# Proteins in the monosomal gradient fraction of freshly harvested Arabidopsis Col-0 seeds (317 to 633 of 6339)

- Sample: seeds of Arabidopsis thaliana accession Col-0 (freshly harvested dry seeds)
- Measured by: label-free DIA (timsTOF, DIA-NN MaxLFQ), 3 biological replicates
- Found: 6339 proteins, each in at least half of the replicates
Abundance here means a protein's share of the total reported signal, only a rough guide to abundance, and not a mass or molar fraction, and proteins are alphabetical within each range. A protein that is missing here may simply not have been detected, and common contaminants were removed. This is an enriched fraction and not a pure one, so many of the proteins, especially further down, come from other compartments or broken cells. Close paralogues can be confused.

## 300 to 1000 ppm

| gene name | protein name | annotated in |
| --- | --- | --- |
| AED3 | Aspartyl protease AED3 | secreted and extracellular space |
| AER | NADPH-dependent oxidoreductase 2-alkenal reductase | cytoplasm and nucleus |
| AGAL3 | Alpha-galactosidase 3 | secreted and cell wall |
| AIM1 | Peroxisomal fatty acid beta-oxidation multifunctional protein AIM1 | peroxisome |
| At1g48610 | Putative DNA-binding protein At1g48610 | nucleus |
| At1g53240 | Malate dehydrogenase 1, mitochondrial | mitochondrion |
| At1g70730 | Probable phosphoglucomutase, cytoplasmic 2 | cytoplasm |
| At1g75280 | Isoflavone reductase homolog P3 | cytoplasm |
| At2g22230 | 3-hydroxyacyl-[acyl-carrier-protein] dehydratase |  |
| At2g30620 | Histone H1.2 | nucleus and chromosome |
| At3g07680 | Transmembrane emp24 domain-containing protein p24beta2 | Golgi |
| At3g11930 | AT3G11930 protein |  |
| At3g12800 | Peroxisomal 2,4-dienoyl-CoA reductase [(3E)-enoyl-CoA-producing] | peroxisome |
| At3g18570 | Oleosin family protein |  |
| At5g02240 | Uncharacterized protein At5g02240 |  |
| At5g06290 | 2-Cys peroxiredoxin BAS1-like, chloroplastic | plastid and chloroplast |
| At5g13850/At3g12390 | Nascent polypeptide-associated complex subunit alpha-like protein 3 |  |
| At5g39410 | Probable mitochondrial saccharopine dehydrogenase-like oxidoreductase At5g39410 | mitochondrion |
| AVPL1/AVPL2 | Pyrophosphate-energized membrane proton pump 2 | Golgi |
| BGAL3 | Beta-galactosidase 3 | secreted and extracellular space |
| CAT2 | Catalase-2 | cytoplasm and cytosol |
| CHC2/CHC1 | Clathrin heavy chain 2 | cytoplasmic vesicle membrane and membrane |
| CICDH | Cytosolic isocitrate dehydrogenase [NADP] | cytoplasm and cytosol |
| CPN20 | 20 kDa chaperonin, chloroplastic | plastid and chloroplast |
| CPN60B1/CPN60B2 | Chaperonin 60 subunit beta 1, chloroplastic | plastid and chloroplast |
| CUAO | Amine oxidase |  |
| DJ1B | Protein DJ-1 homolog B | plastid and chloroplast |
| DRP1A | Phragmoplastin DRP1A | cytoplasm and cytoskeleton |
| DRP2B | Dynamin-2B | cytoplasm and cytoskeleton |
| ECH | Golgi apparatus membrane protein-like protein ECHIDNA | Golgi and early endosome membrane |
| ECP31 | Late embryogenesis abundant protein 32 | cytoplasm and nucleus |
| ELF5A-2 | Eukaryotic translation initiation factor 5A-2 | cytoplasm and nucleus |
| ENO1 | Enolase 1, chloroplastic | plastid and chloroplast |
| F6I1.15 | At1g16880 |  |
| FBA6 | Fructose-bisphosphate aldolase 6, cytosolic | cytoplasm and cytosol |
| FDH1 | Formate dehydrogenase, chloroplastic/mitochondrial | mitochondrion and plastid |
| FLA1 | Fasciclin-like arabinogalactan protein 1 | secreted and extracellular space |
| FTIP4/FTIP3 | FT-interacting protein 4 | endoplasmic reticulum and cytoplasm |
| GRF10 | 14-3-3-like protein GF14 epsilon | nucleus and cytoplasm |
| GRXC2 | Glutaredoxin-C2 | cytoplasm |
| HSP17.6 | 17.6 kDa class II heat shock protein | cytoplasm |
| HSP70-7/HSP70-6 | Heat shock 70 kDa protein 7, chloroplastic | plastid and chloroplast |
| HSP90-4/HSP90-2 | Heat shock protein 90-4 | cytoplasm |
| MDH1 | Malate dehydrogenase 1, cytoplasmic | cytoplasm |
| MJC20.20 | Dbj|BAA84809.1 |  |
| MJE4.15 | Glycine-rich protein family |  |
| NSP5 | Thiohydroximate-O-sulfate sulfur/sulfate-lyase (nitrile-forming) NSP5 |  |
| OASA1 | Cysteine synthase 1 | cytoplasm |
| P23-1 | Co-chaperone protein p23-1 | cytoplasm and nucleus |
| PAB1 | Proteasome subunit alpha type-2-A | cytoplasm and nucleus |
| PAD2/PAD1 | Proteasome subunit alpha type-7-B | cytoplasm and nucleus |
| PBA1 | Proteasome subunit beta type-6 | cytoplasm and nucleus |
| PME36 | Probable pectinesterase/pectinesterase inhibitor 36 | secreted and cell wall |
| PRA1D | PRA1 family protein D | endosome membrane |
| PRXIIF | Peroxiredoxin-2F, mitochondrial | mitochondrion |
| PSBO1/PSBO2 | Oxygen-evolving enhancer protein 1-1, chloroplastic | plastid and chloroplast |
| PSBS | Photosystem II 22 kDa protein, chloroplastic | plastid and chloroplast |
| RABD1 | Ras-related protein RABD1 | Golgi |
| RBG7 | Glycine-rich RNA-binding protein 7 | cytoplasm and nucleus |
| RH15/RH56 | DEAD-box ATP-dependent RNA helicase 15 | nucleus |
| rpl16 | Large ribosomal subunit protein uL16c | plastid and chloroplast |
| RPL19B | Large ribosomal subunit protein eL19z |  |
| RPL29 | Large ribosomal subunit protein uL29c | plastid and chloroplast |
| RPL35 | Large ribosomal subunit protein bL35c | plastid and chloroplast |
| RPS12C | Small ribosomal subunit protein eS12y |  |
| RPS20B | Small ribosomal subunit protein uS10y |  |
| RPT2A | 26S proteasome regulatory subunit 4 homolog A | cytoplasm and p-body |
| RPT6B/RPT6A | 26S proteasome regulatory subunit 8 homolog B | cytoplasm and nucleus |
| SCPL49 | Serine carboxypeptidase-like 49 | secreted |
| SHM4 | Serine hydroxymethyltransferase 4 | cytoplasm |
| SUS3 | Sucrose synthase 3 |  |
| T12E18_90 | AT3g54400/T12E18_90 |  |
| TMN11 | Transmembrane 9 superfamily member 11 | endosome membrane and Golgi |
| TMN12 | Transmembrane 9 superfamily member 12 | endosome membrane and Golgi |
| TSN1 | Ribonuclease TUDOR 1 | cytoplasm and cytoplasmic granule |
| VAMP722/VAMP721 | Vesicle-associated membrane protein 722 | cell membrane and early endosome membrane |
| VSR6 | Vacuolar-sorting receptor 6 | membrane and Golgi |
| XYL1 | Alpha-xylosidase 1 | secreted and cell wall |
| YIP4B | Protein YIP4b | Golgi |

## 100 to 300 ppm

| symbol | description | annotated in |
| --- | --- | --- |
| AAC1 | ADP,ATP carrier protein 1, mitochondrial | mitochondrion |
| ACC1 | Acetyl-CoA carboxylase 1 | cytoplasm and cytosol |
| accD | Acetyl-coenzyme A carboxylase carboxyl transferase subunit beta, chloroplastic | plastid and chloroplast |
| ACO1 | Aconitate hydratase 1 | cytoplasm and mitochondrion |
| ACT1/ACT3 | Actin-1 | cytoplasm and cytoskeleton |
| ACT11 | Actin-11 | cytoplasm and cytoskeleton |
| ACT2/ACT8 | Actin-2 | cytoplasm and cytoskeleton |
| ADK2/ADK1 | Adenosine kinase 2 | cytoplasm |
| AGO4 | Protein argonaute 4 | nucleus and nucleolus |
| AIR12 | Auxin-induced in root cultures protein 12 | cell membrane |
| ALDH11A3 | NADP-dependent glyceraldehyde-3-phosphate dehydrogenase | cytoplasm |
| AP22.17 | Late embryogenesis abundant (LEA) protein |  |
| APM1 | Aminopeptidase M1 | membrane and microsome membrane |
| ARF2-B/ARF1/ARF2-A | ADP-ribosylation factor 2-B | Golgi |
| ASNAP2 | Alpha-soluble NSF attachment protein 2 | membrane |
| ASP5 | Aspartate aminotransferase, chloroplastic | plastid and chloroplast |
| At1g07750 | At1g07750/F24B9_13 |  |
| At1g08170 | Histone H2B.2 | nucleus and chromosome |
| At1g10590 | Nucleic acid-binding, OB-fold-like protein |  |
| At1g27990 | AT1G27990 protein |  |
| At1g33490 | E3 ubiquitin-protein ligase |  |
| At1g47980 | Desiccation-like protein |  |
| At1g48990 | F27J15.22 |  |
| At1g52370 | Large ribosomal subunit protein uL22c |  |
| At1g52740 | Probable histone H2A variant 3 | nucleus and chromosome |
| At1g61670 | Lung seven transmembrane receptor family protein |  |
| At1g62020/At2g21390 | Coatomer subunit alpha-1 | cytoplasm and Golgi |
| At1g62080 | UPF0540 protein At1g62080 |  |
| At1g62640 | Beta-ketoacyl-[acyl-carrier-protein] synthase III, chloroplastic | plastid and chloroplast |
| At1g67650 | Signal recognition particle subunit SRP72 |  |
| At2g04520 | Eukaryotic translation initiation factor 4C |  |
| At2g05580 | Glycine-rich protein family |  |
| At2g21160 | Translocon-associated protein subunit alpha | endoplasmic reticulum |
| At2g21390 | Coatomer subunit alpha-2 | cytoplasm and Golgi |
| At2g28790 | Pathogenesis-related thaumatin superfamily protein |  |
| At2g34250 | AT2G34250 protein |  |
| At2g34700 | Pollen Ole e 1 allergen and extensin family protein |  |
| At2g34740 | Probable protein phosphatase 2C 28 |  |
| At2g37660 | Uncharacterized protein At2g37660, chloroplastic | plastid and chloroplast |
| At2g44050 | 6,7-dimethyl-8-ribityllumazine synthase, chloroplastic | plastid and chloroplast |
| At3g15980/At1g52360 | Coatomer subunit beta'-3 | cytoplasm and Golgi |
| At3g20820 | Leucine-rich repeat (LRR) family protein |  |
| At3g47520 | Malate dehydrogenase, chloroplastic | plastid and chloroplast |
| At3g48980 | O-glucosyltransferase rumi-like protein (DUF821) |  |
| At3g55800 | Sedoheptulose-1,7-bisphosphatase, chloroplastic | plastid and chloroplast |
| At4g03200 | Catalytics |  |
| At4g12130 | Putative transferase At4g12130, mitochondrial | mitochondrion |
| At4g25580 | At4g25580/M7J2_50 |  |
| At4g31490/At4g31480 | Coatomer subunit beta-2 | cytoplasm and Golgi |
| At4g34450 | Coatomer subunit gamma | cytoplasm and Golgi |
| At4g36190 | At4g36190 |  |
| At4g36195 | Prolyl carboxypeptidase like protein |  |
| At5g02560 | Probable histone H2A.4 | nucleus and chromosome |
| At5g06060 | Tropinone reductase homolog At5g06060 |  |
| At5g07830 | Heparanase-like protein 1 | lysosome and secreted |
| At5g13980 | Probable alpha-mannosidase At5g13980 |  |
| At5g14450 | GDSL esterase/lipase At5g14450 | secreted |
| At5g14590 | Isocitrate dehydrogenase [NADP], chloroplastic/mitochondrial | plastid and chloroplast |
| At5g15220 | AT5g15220/F8M21_110 |  |
| At5g19510 | Elongation factor 1-beta 2 |  |
| At5g19860 | At5g19860 |  |
| At5g28840 | GDP-mannose 3,5-epimerase |  |
| At5g42570 | Endoplasmic reticulum transmembrane protein |  |
| At5g47190/At4g17560 | Large ribosomal subunit protein bL19cy | plastid and chloroplast |
| At5g66090 | Cell wall integrity/stress response component |  |
| ATNPC1-2 | Patched family protein |  |
| ATPC | ATP synthase subunit gamma, mitochondrial | mitochondrion |
| ATUSP | AT3g53990 |  |
| ATX1 | Copper transport protein ATX1 | cytoplasm and cytosol |
| AVP1 | Pyrophosphate-energized vacuolar membrane proton pump 1 | vacuole and endosome membrane |
| BGAL6 | Beta-galactosidase 6 | secreted and extracellular space |
| BGLU42 | Beta-glucosidase 42 |  |
| BXL4 | Beta-D-xylosidase 4 | secreted |
| CAC2 | Biotin carboxylase, chloroplastic | plastid and chloroplast |
| CAM1/CAM4/CAM2/… | Calmodulin-1 | cytoplasm and cell membrane |
| CAR7 | Protein C2-DOMAIN ABA-RELATED 7 | cell membrane and nucleus |
| CAT1 | Catalase-1 | cytoplasm |
| CCD1 | Carotenoid 9,10(9',10')-cleavage dioxygenase 1 | cytoplasm |
| CCT1 | T-complex protein 1 subunit alpha | cytoplasm |
| CCT6B/CCT6A | T-complex protein 1 subunit zeta 2 | cytoplasm |
| CCT8 | T-complex protein 1 subunit theta | cytoplasm |
| CGR2 | Probable pectin methylesterase CGR2 | Golgi |
| CLB | Calcium-dependent lipid-binding protein | nucleus |
| CLPB1 | Chaperone protein ClpB1 | cytoplasm and cytosol |
| CLPR1 | ATP-dependent Clp protease proteolytic subunit-related protein 1, chloroplastic | plastid and chloroplast |
| CPN60A1 | Chaperonin 60 subunit alpha 1, chloroplastic | plastid and chloroplast |
| CPN60B3/CPN60B1/CPN60B2 | Chaperonin 60 subunit beta 3, chloroplastic | plastid and chloroplast |
| CSP4 | Cold shock domain-containing protein 4 | cytoplasm and nucleus |
| CYP18-4 | Peptidyl-prolyl cis-trans isomerase CYP18-4 | cytoplasm |
| CYP21-4 | Peptidyl-prolyl cis-trans isomerase CYP21-4 | membrane |
| CYP704A2 | At2g45510 |  |
| DJ1A | Protein DJ-1 homolog A | cytoplasm and cytosol |
| DOG1 | Protein DELAY OF GERMINATION 1 | nucleus |
| DRP1D/DRP1E | Phragmoplastin DRP1D | cytoplasm and cytoskeleton |
| DRP1E | Phragmoplastin DRP1E | cytoplasm and cytoskeleton |
| E1-BETA-2/PDH-E1 BETA | Pyruvate dehydrogenase E1 component subunit beta-3, chloroplastic | plastid and chloroplast |
| EBP1 | ERBB-3 BINDING PROTEIN 1 | nucleus |
| ECP63 | Late embryogenesis abundant protein ECP63 |  |
| ECR | Very-long-chain enoyl-CoA reductase | endoplasmic reticulum |
| ENODL14 | Early nodulin-like protein 14 | cell membrane |
| ENODL2 | Early nodulin-like protein 2 | cell membrane |
| ENODL3 | Early nodulin-like protein 3 | cell membrane |
| EXL2 | Protein EXORDIUM-like 2 | secreted and extracellular space |
| F26K9_160 | AT3g62730/F26K9_160 |  |
| FAP1 | Fatty-acid-binding protein 1 | plastid and chloroplast |
| FBA2 | Fructose-bisphosphate aldolase 2, chloroplastic | plastid and chloroplast |
| FBA3 | Fructose-bisphosphate aldolase 3, chloroplastic | plastid and chloroplast |
| FER4 | Ferritin-4, chloroplastic | plastid and chloroplast |
| FES1A | Fes1A |  |
| FIGL1 | ATPase family AAA domain-containing protein FIGL1 | nucleus |
| FLA8 | Fasciclin-like arabinogalactan protein 8 | cell membrane |
| FLR1 | Leucine-rich repeat protein FLOR 1 | cytoplasm and nucleus |
| GAPC2 | Glyceraldehyde-3-phosphate dehydrogenase GAPC2, cytosolic | cytoplasm and nucleus |
| GDH1 | Glutamate dehydrogenase 1 |  |
| GLN1-3 | Glutamine synthetase cytosolic isozyme 1-3 | cytoplasm |
| GRF1 | 14-3-3-like protein GF14 chi | nucleus and cytoplasm |
| GRXC1 | Glutaredoxin-C1 | cytoplasm |
| HAT | Zinc finger BED domain-containing protein DAYSLEEPER | nucleus |
| HSP17.4A | 17.4 kDa class I heat shock protein | cytoplasm |
| HSP70-10 | Heat shock 70 kDa protein 10, mitochondrial | mitochondrion |
| HSP70-15/HSP70-14 | Heat shock 70 kDa protein 15 | cytoplasm and nucleus |
| HSP70-6 | Heat shock 70 kDa protein 6, chloroplastic | plastid and chloroplast |
| HSP90-2 | Heat shock protein 90-2 | cytoplasm |
| HSP90-7 | Endoplasmin homolog | endoplasmic reticulum |
| HTR4/At1g75600 | Histone H3.3 | nucleus and chromosome |
| ICL | Isocitrate lyase | glyoxysome |
| KAB1 | Probable voltage-gated potassium channel subunit beta |  |
| KAS2 | 3-oxoacyl-[acyl-carrier-protein] synthase II, chloroplastic | plastid and chloroplast |
| KCR1 | Very-long-chain 3-oxoacyl-CoA reductase 1 | endoplasmic reticulum |
| LDIP | Voltage-dependent L-type calcium channel subunit |  |
| LFNR1 | Ferredoxin--NADP reductase, leaf isozyme 1, chloroplastic | plastid and chloroplast |
| MAB16.4 | Transmembrane protein |  |
| MAJ23.90 | AT5g10730/MAJ23_90 |  |
| MBD10 | Methyl-CpG-binding domain-containing protein 10 | nucleus |
| MBF1B | Multiprotein-bridging factor 1b | nucleus and nucleolus |
| MDA7.16 | Glycine-rich protein / oleosin |  |
| MDH2/MDH1 | Malate dehydrogenase 2, cytoplasmic | cytoplasm |
| MEE59 | AT4g37300/C7A10_60 |  |
| MTE17.12 | Bifunctional inhibitor/lipid-transfer protein/seed storage 2S albumin superfamily protein |  |
| MTG13.11 | Low-density receptor-like protein |  |
| MUF9.9 | Protein transport protein Sec61 subunit beta |  |
| NDPK3 | Nucleoside diphosphate kinase III, chloroplastic/mitochondrial | plastid and chloroplast |
| NERD1 | FG-GAP repeat-containing protein |  |
| NIT1 | Nitrilase 1 |  |
| NMD3 | 60S ribosomal export protein NMD3 |  |
| OBAP2C | Oil body-associated protein 2C |  |
| OBL1 | Triacylglycerol lipase OBL1 | lipid droplet and membrane |
| PAE1/PAE2 | Proteasome subunit alpha type-5-A | cytoplasm and nucleus |
| PAF1 | Proteasome subunit alpha type-1-A | cytoplasm and nucleus |
| PAG1 | Proteasome subunit alpha type-3 | cytoplasm and nucleus |
| PAT24 | Protein S-acyltransferase 24 | Golgi and cytoplasmic vesicle membrane |
| PBC2/PBC1 | Proteasome subunit beta type-3-B | cytoplasm and nucleus |
| PBD1/PBD2 | Proteasome subunit beta type-2-A | cytoplasm and nucleus |
| PBF1 | Proteasome subunit beta type-1 | cytoplasm and nucleus |
| PBG1 | Proteasome subunit beta type-4 | cytoplasm and nucleus |
| PDC2 | Pyruvate decarboxylase 2 |  |
| PDH2 | Pyruvate dehydrogenase E1 component subunit beta-1, mitochondrial | mitochondrion |
| PDIL1-2 | Protein disulfide isomerase-like 1-2 | endoplasmic reticulum |
| PDIL1-4 | Protein disulfide isomerase-like 1-4 | endoplasmic reticulum and Golgi |
| PFK2 | ATP-dependent 6-phosphofructokinase 2 | cytoplasm |
| PGD2 | 6-phosphogluconate dehydrogenase, decarboxylating 2 | cytoplasm and cytosol |
| PGIC | Glucose-6-phosphate isomerase, cytosolic | cytoplasm |
| PGM2 | Probable 2,3-bisphosphoglycerate-independent phosphoglycerate mutase 2 | cytoplasm |
| PKP1 | Plastidial pyruvate kinase 1, chloroplastic | plastid and chloroplast |
| PLAT1 | PLAT domain-containing protein 1 | endoplasmic reticulum and plastid |
| PMDH1 | Malate dehydrogenase 1, peroxisomal | peroxisome |
| PPD4 | PsbP domain-containing protein 4, chloroplastic | plastid and chloroplast |
| PPI1 | Proton pump-interactor 1 | cell membrane and endoplasmic reticulum |
| PRCE3 | Transmembrane protein |  |
| PRXIIC/PRXIIB | Peroxiredoxin-2C | cytoplasm |
| PSBP1 | Oxygen-evolving enhancer protein 2-1, chloroplastic | plastid and chloroplast |
| PV42B | SNF1-related protein kinase regulatory subunit gamma-like PV42b |  |
| PYD1 | Dihydropyrimidine dehydrogenase (NADP(+)), chloroplastic | plastid and chloroplast |
| RABB1C/RABB1B | Ras-related protein RABB1c | cell membrane |
| RABG3D/RABG3C | Ras-related protein RABG3d | cell membrane |
| RACK1B/RACK1C | Small ribosomal subunit protein RACK1y |  |
| RBL15 | Rhomboid-like protein 15 | membrane |
| RD21A | Cysteine proteinase RD21A | vacuole and Golgi |
| RDL4 | Probable cysteine protease RDL4 |  |
| RER1A | Protein RER1A | membrane |
| RGGB/RGGC | RGG repeats nuclear RNA binding protein B | nucleus and cytoplasm |
| RGP3 | UDP-arabinopyranose mutase 3 | cytoplasm and cytosol |
| RIDA | Reactive Intermediate Deaminase A, chloroplastic | plastid and chloroplast |
| RPE | Ribulose-5-phosphate-3-epimerase, chloroplastic | plastid and chloroplast |
| RPL10 | Large ribosomal subunit protein uL10c | plastid and chloroplast |
| RPL17 | Large ribosomal subunit protein bL17c | plastid and chloroplast |
| RPL18 | Large ribosomal subunit protein uL18c | plastid and chloroplast |
| RPL21 | Large ribosomal subunit protein bL21c | plastid and chloroplast |
| RPL27B | Large ribosomal subunit protein eL27y |  |
| RPL28 | Large ribosomal subunit protein bL28c | plastid and chloroplast |
| RPL36AA | Large ribosomal subunit protein eL42z/eL42y |  |
| RPN10 | 26S proteasome non-ATPase regulatory subunit 4 homolog |  |
| RPN3A | 26S proteasome non-ATPase regulatory subunit 3 homolog A |  |
| RPN7 | 26S proteasome non-ATPase regulatory subunit 6 homolog |  |
| RPN9A | 26S proteasome non-ATPase regulatory subunit 13 homolog A |  |
| RPS11C | Small ribosomal subunit protein uS17x | cytoplasm |
| RPS15AC/RPS15AA/RPS15AD | Small ribosomal subunit protein uS8y |  |
| RPS17 | Small ribosomal subunit protein uS17c | plastid and chloroplast |
| RPS20 | Small ribosomal subunit protein bS20c | plastid and chloroplast |
| RPS27D | Small ribosomal subunit protein eS27w |  |
| rps3 | Small ribosomal subunit protein uS3c | plastid and chloroplast |
| rps7-A | Small ribosomal subunit protein uS7cz/uS7cy | plastid and chloroplast |
| rps8 | Small ribosomal subunit protein uS8c | plastid and chloroplast |
| RPT1A | 26S proteasome regulatory subunit 7 homolog A | cytoplasm and nucleus |
| RPT3 | 26S proteasome regulatory subunit 6B homolog | cytoplasm and nucleus |
| RUBY | Aldehyde oxidase GLOX |  |
| SAM2/SAM1/METK4/… | S-adenosylmethionine synthase 2 | cytoplasm |
| SAP2 | Eukaryotic aspartyl protease family protein |  |
| SAR1A/SAR1B | Small COPII coat GTPase SAR1A | endoplasmic reticulum and Golgi |
| SBT1.7 | Subtilisin-like protease SBT1.7 | secreted and cell wall |
| SCAMP3 | Secretory carrier-associated membrane protein 3 | cell membrane and cytoplasmic vesicle |
| SCAMP4 | Secretory carrier-associated membrane protein 4 | cell membrane and cytoplasmic vesicle |
| SCPL17 | Serine carboxypeptidase-like 17 | secreted |
| SDH | Sorbitol dehydrogenase | mitochondrion and cell membrane |
| SEC31B | Protein transport protein SEC31 homolog B | Golgi and endoplasmic reticulum |
| SPDSYN1 | Spermidine synthase 1 |  |
| SPI-1 | At1g71950 |  |
| STL2P | SEC12-like protein 2 | endoplasmic reticulum and Golgi |
| STR1 | Thiosulfate/3-mercaptopyruvate sulfurtransferase 1, mitochondrial | mitochondrion |
| SUS2 | Sucrose synthase 2 | cytoplasm and plastid membrane |
| TIF3A1 | Eukaryotic translation initiation factor 3 subunit A | cytoplasm |
| TIM | Triosephosphate isomerase, chloroplastic | plastid and chloroplast |
| TKL-2 | Transketolase-2, chloroplastic | plastid and chloroplast |
| TL29 | Thylakoid lumenal 29 kDa protein, chloroplastic | plastid and chloroplast |
| TMN7 | Transmembrane 9 superfamily member 7 | endosome membrane and Golgi |
| TMN8/TMN9 | Transmembrane 9 superfamily member 8 | endosome membrane and Golgi |
| TSPO | Translocator protein homolog | endoplasmic reticulum and Golgi |
| TUBA5/TUBA3 | Tubulin alpha-5 chain | cytoplasm and cytoskeleton |
| TUFA | Elongation factor Tu, chloroplastic | plastid and chloroplast |
| UBC28 | Ubiquitin-conjugating enzyme E2 28 |  |
| UGP2 | UTP--glucose-1-phosphate uridylyltransferase 2 | cytoplasm |
| UP3 | Stress-response A/B barrel domain-containing protein UP3 | peroxisome |
| VDAC3 | Mitochondrial outer membrane protein porin 3 | cell membrane and mitochondrion |
| VEP1 | 3-oxo-Delta(4,5)-steroid 5-beta-reductase |  |
| VHA-B2 | V-type proton ATPase subunit B2 | vacuole |
| VIPP1 | Membrane-associated protein VIPP1, chloroplastic | plastid and chloroplast |
| VSR4 | Vacuolar-sorting receptor 4 | membrane and Golgi |
| VTE1 | Tocopherol cyclase, chloroplastic | plastid and chloroplast |